Hordeum vulgare A0A287GUC8 (Nucleoside diphosphate kinase)

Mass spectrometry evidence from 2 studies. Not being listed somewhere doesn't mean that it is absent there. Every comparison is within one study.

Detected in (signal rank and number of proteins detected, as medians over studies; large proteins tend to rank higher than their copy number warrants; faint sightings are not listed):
- root | no. 280 of 1900 (1 study)
- shoot | no. 370 of 1800 (1 study)
- root tip | no. 870 of 3900 (1 study)